Tmco4 (Transmembrane and coiled-coil domain-containing protein 4), Rattus norvegicus [Q499U8]

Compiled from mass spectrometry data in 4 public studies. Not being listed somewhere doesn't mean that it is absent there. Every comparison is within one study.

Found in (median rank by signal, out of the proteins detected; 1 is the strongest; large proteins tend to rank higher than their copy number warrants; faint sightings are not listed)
• submandibular gland	no. 2800 of 4700 (1 study)
• spinal cord	no. 4200 of 7100 (1 study)
• kidney	no. 5200 of 7600 (2 studies, 4900 to 5400)